# POU domain, class 2, transcription factor 1 (POU2F1) in Homo sapiens (entries 1 to 169 of 339)

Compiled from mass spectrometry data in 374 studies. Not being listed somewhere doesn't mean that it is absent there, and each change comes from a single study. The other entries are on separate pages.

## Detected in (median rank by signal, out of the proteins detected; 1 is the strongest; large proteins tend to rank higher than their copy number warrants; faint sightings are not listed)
OE33 cells	rank 500 of 3700 (1 study)
QH cells	rank 520 of 3500 (1 study)
iPSC-derived cardiomyocytes	rank 1700 of 8600 (2 studies, 1100 to 2200)
mammary xenograft tumor (Homo sapiens with Mus musculus)	rank 1800 of 8100 (1 study)
K029A cells	rank 1800 of 6300 (1 study)
cultured breast cell line	rank 2000 of 6900 (1 study)
NT2 cells	rank 1900 of 6100 (2 studies, 930 to 2800)
NCI-H660 cells	rank 2300 of 9500 (1 study)
hESC-derived organoids	rank 2100 of 7200 (1 study)
iPSC-derived cardiomyocyte differentiation culture	rank 1700 of 4400 (1 study)
iPSC-derived retinal pigment epithelium	rank 2300 of 7600 (1 study)
BeWo b30 cells	rank 1700 of 4000 (1 study)
stem cell-derived islets	rank 1800 of 4700 (1 study)
KYSE-270 cells	rank 2400 of 8300 (1 study)
DAOY cells	rank 2300 of 7000 (1 study)
embryonic stem cells	rank 2300 of 7200 (3 studies, 1400 to 2800)
Burkitt lymphoma tumor	rank 1900 of 4900 (1 study)
SK-N-BE(2)-C cells	rank 1900 of 4700 (1 study)
induced pluripotent stem cells	rank 2500 of 7700 (13 studies, middle half 2200 to 2900)
TT cells	rank 2600 of 8100 (1 study)
SU.86.86 cells	rank 2500 of 7900 (1 study)
MAST109 cells	rank 2700 of 8700 (1 study)
LP-1 cells	rank 2700 of 8100 (1 study)
HCT-15 cells	rank 2300 of 5900 (2 studies, 900 to 3700)
AMO-1 cells	rank 2200 of 5300 (1 study)
induced neurons	rank 2600 of 7600 (3 studies, 1900 to 4900)
KCNR cells	rank 2900 of 8700 (1 study)
KMS-34 cells	rank 2100 of 4700 (1 study)
Mast97 cells	rank 2900 of 8700 (1 study)
cerebral organoids	rank 2500 of 6100 (3 studies, 2300 to 2600)
iPSC-derived podocytes	rank 1900 of 3400 (1 study)
HMy2.C1R cells	rank 2900 of 7700 (1 study)
SK-N-BE(2) cells	rank 2700 of 6800 (2 studies, 1700 to 3700)
22Rv1 cells	rank 2200 of 4200 (2 studies, 2100 to 2200)
Ramos cells	rank 2600 of 5700 (2 studies, 1100 to 4100)
RC-K8 cells	rank 3000 of 7800 (1 study)
OPM-2 cells	rank 3100 of 8100 (1 study)
AML cells	rank 2600 of 5700 (3 studies, 1800 to 3000)
melanoma cells	rank 3000 of 7400 (1 study)
neutrophils	rank 1700 of 2500 (1 study)
mammary epithelial and breast cancer cell lines	rank 2300 of 4300 (1 study)
iPSC-derived cardiac cells	rank 2900 of 6800 (1 study)
NCI-H929 cells	rank 3200 of 8500 (1 study)
Flp-In T-REx 293 cells	rank 3200 of 8300 (1 study)
JJN-3 cells	rank 3200 of 8400 (1 study)
LM2 cells	rank 3000 of 7100 (1 study)
SK-BR-3 cells	rank 2700 of 5700 (2 studies, 2400 to 3000)
spleen	rank 2000 of 3200 (1 study)
RPMI-8226 cells	rank 2800 of 6200 (2 studies, 2500 to 3100)
bone marrow plasma cells	rank 2200 of 3900 (1 study)
peripheral blood leukemia cells	rank 2800 of 5800 (1 study)
A2780 cells	rank 3100 of 7300 (3 studies, 2300 to 3300)
iPSC-derived neurons	rank 2900 of 6300 (4 studies, 1700 to 5600)
iPS cells	rank 2300 of 3800 (4 studies, 1800 to 2500)
THP-1 cells	rank 2900 of 6100 (8 studies, middle half 2600 to 3100)
prostate cancer cells	rank 3700 of 9600 (1 study)
OVCAR-3 cells	rank 3500 of 8700 (2 studies, 3300 to 3700)
NALM-6 cells	rank 3400 of 8100 (1 study)
kidney organoids	rank 2200 of 3500 (1 study)
D283 Med cells	rank 3800 of 9600 (1 study)
A375 cells	rank 3000 of 6100 (11 studies, middle half 2900 to 3300)
MM.1S cells	rank 3200 of 6800 (3 studies, 3100 to 3400)
A375R cells	rank 2900 of 5600 (1 study)
neural stem cells	rank 3600 of 8400 (2 studies, 3200 to 4100)
COR-L24 cells	rank 3700 of 8500 (1 study)
BE(2)-C cells	rank 2900 of 5400 (2 studies, 1600 to 4300)
trophectoderm-like cells	rank 3700 of 8600 (1 study)
naive pluripotent stem cells	rank 2600 of 4300 (1 study)
HT-29 cells	rank 3800 of 9100 (3 studies, 3300 to 4300)
U2OS cells	rank 3400 of 7000 (8 studies, middle half 3200 to 4200)
trophoblast stem cells	rank 2700 of 4400 (1 study)
SNU-C5 cells (Homo sapiens with Escherichia coli)	rank 3900 of 9100 (1 study)
low-grade serous ovarian carcinoma cell lines	rank 3000 of 5500 (1 study)
CD4+CCR6+ T cells	rank 2900 of 5000 (1 study)
K562 cells	rank 3400 of 7000 (12 studies, middle half 3100 to 3800)
SW1463 cells	rank 3800 of 8600 (1 study)
pluripotent stem cells	rank 3100 of 5600 (1 study)
prostate cancer organoids	rank 3400 of 7100 (1 study)
T-REx-293 cells	rank 3400 of 7100 (2 studies, 2700 to 4200)
Huh7 cells (Homo sapiens with SARS coronavirus)	rank 3300 of 6500 (1 study)
HEK293T cells	rank 3300 of 6300 (25 studies, middle half 2500 to 3600)
BT-474 cells	rank 3100 of 5600 (3 studies, 2700 to 3800)
SCC13 cells	rank 2700 of 4400 (1 study)
HEK293 cells	rank 3500 of 7000 (25 studies, middle half 2900 to 3900)
SNU-C5 cells	rank 3700 of 8000 (1 study)
SH-SY5Y cells	rank 3600 of 7500 (7 studies, 2800 to 5500)
PC-3 cells	rank 3700 of 7700 (2 studies, 3600 to 3700)
MCF-7 cells	rank 3600 of 7400 (9 studies, middle half 3100 to 4400)
EBC-1 cells	rank 3000 of 5000 (2 studies, 1600 to 4300)
OCI-Ly1 cells	rank 3700 of 7900 (1 study)
brain organoids (Homo sapiens with Oropouche virus)	rank 3000 of 5200 (1 study)
H460 cells	rank 3400 of 6500 (1 study)
Panc 10.05 cells	rank 3100 of 5500 (1 study)
HepAD38 cells	rank 2800 of 4400 (1 study)
IGROV1 cells	rank 3100 of 5200 (1 study)
A549-ACE2 cells (Homo sapiens with Severe acute respiratory syndrome coronavirus 2)	rank 3100 of 5200 (1 study)
T47D cells	rank 3200 of 5600 (3 studies, 3200 to 3600)
SD-1 cells	rank 3200 of 5700 (1 study)
MDA-MB-231-LM2 cells	rank 3300 of 5600 (1 study)
colorectal cancer organoids	rank 3500 of 6200 (1 study)
MD55A3 cells	rank 3800 of 7700 (1 study)
A549 cells (Homo sapiens with Influenza A virus)	rank 4100 of 8800 (2 studies, 3900 to 4400)
MEL202 R625G-DEG cells	rank 3900 of 7900 (1 study)
A549-ACE2 cells	rank 3200 of 5100 (1 study)
T-ALL cells	rank 3800 of 7500 (1 study)
HCT116 cells	rank 3600 of 6700 (15 studies, middle half 3300 to 4700)
HepG2 cells	rank 3900 of 7700 (11 studies, middle half 3500 to 4200)
naive T cells	rank 3300 of 5400 (1 study)
RS4;11 cells	rank 3400 of 5800 (1 study)
skin organoid epidermis	rank 3800 of 7100 (1 study)
Caco-2 cells (Homo sapiens with Severe acute respiratory syndrome coronavirus 2)	rank 3500 of 6100 (2 studies, 3000 to 4100)
Huh7 xenograft tumor (Homo sapiens with Mus musculus)	rank 3000 of 4400 (1 study)
skin tumor	rank 3700 of 6500 (1 study)
VL-17A cells	rank 3600 of 6100 (1 study)
SaOS-2 cells	rank 3400 of 5400 (2 studies, 2400 to 4300)
lung adenocarcinoma cells	rank 3900 of 7100 (2 studies, 3100 to 4700)
Merkel cell carcinoma xenograft tumor (Homo sapiens with Mus musculus)	rank 4800 of 11000 (1 study)
MV4-11 cells	rank 3900 of 7000 (4 studies, 3000 to 4200)
MOLT-4 cells	rank 3500 of 5600 (2 studies, 3100 to 3800)
A549 cells	rank 4200 of 7900 (9 studies, middle half 4100 to 4400)
Kasumi-1 cells	rank 3600 of 5900 (1 study)
PLB-985 cells	rank 3600 of 5900 (1 study)
colon cancer cells	rank 3700 of 6100 (1 study)
AML blasts	rank 3600 of 5800 (2 studies, 3200 to 3900)
foreskin fibroblasts	rank 4500 of 9000 (1 study)
HEK293 Flp-In cells	rank 4300 of 8400 (1 study)
MOLM-13 cells	rank 4100 of 7600 (2 studies, 4000 to 4300)
DLD-1 cells	rank 4500 of 8900 (3 studies, 1700 to 4600)
PEO1 cells	rank 3800 of 6300 (1 study)
THP-1 macrophages	rank 3500 of 5500 (3 studies, 2900 to 4900)
Caco-2 cells	rank 3400 of 5200 (3 studies, 2100 to 4000)
Jurkat cells	rank 4000 of 7200 (8 studies, middle half 3600 to 4300)
MCF10A cells	rank 4100 of 7300 (4 studies, 3300 to 4700)
HUVEC-CS cells	rank 3700 of 5900 (1 study)
MDA-MB-468 cells	rank 3900 of 6700 (3 studies, 3100 to 6600)
VCaP cells	rank 4000 of 7100 (1 study)
Flp-In 293 cells	rank 4200 of 7700 (1 study)
SUM159PT cells	rank 3900 of 6400 (3 studies, 3300 to 4400)
OCI-AML2 cells	rank 3800 of 6100 (1 study)
LNCaP cells	rank 3900 of 6500 (4 studies, 3300 to 4500)
NIH:OVCAR-3 cells	rank 3400 of 4900 (1 study)
SW480 cells	rank 4200 of 7200 (4 studies, 3800 to 5300)
EOL-1 cells	rank 3800 of 5900 (1 study)
MDA-MB-231 cells	rank 3900 of 6400 (9 studies, middle half 3400 to 4500)
HEL92.1.7 cells	rank 3800 of 5800 (1 study)
neurons	rank 3800 of 5800 (1 study)
SET-2 cells	rank 3800 of 5900 (1 study)
breast tumor	rank 4100 of 6700 (1 study)
NCI-H292 cells	rank 3900 of 6000 (1 study)
fibroblasts (Homo sapiens with Human betaherpesvirus 5)	rank 4200 of 6900 (1 study)
PL-21 cells	rank 3800 of 5700 (1 study)
OCI-AML5 cells	rank 3900 of 5900 (1 study)
Ewing sarcoma xenograft tumors (Homo sapiens with Mus musculus)	rank 3800 of 5600 (1 study)
H441 cells	rank 4500 of 7700 (2 studies, 4200 to 4700)
blastocyst	rank 3800 of 5800 (1 study)
HAP1 cells	rank 4300 of 7100 (8 studies, middle half 3600 to 4900)
ML-2 cells	rank 3900 of 5800 (1 study)
leukemic stem/progenitor cells	rank 4500 of 7800 (1 study)
Huh7 cells	rank 4500 of 7800 (6 studies, 3200 to 6500)
SKM-1 cells	rank 3900 of 6000 (1 study)
EGI-1 cells	rank 3900 of 5800 (1 study)
memory T cells	rank 3800 of 5500 (1 study)
SK-MEL-2 cells	rank 4200 of 6600 (1 study)
Calu-3 cells	rank 4400 of 7400 (2 studies, 4300 to 4600)
HaCaT cells	rank 4900 of 9000 (2 studies, 4200 to 5500)
microglia	rank 4400 of 7200 (1 study)
KM12 cells	rank 4200 of 6700 (1 study)
KG-1 cells	rank 4000 of 6000 (1 study)
fibroblasts	rank 4300 of 6800 (1 study)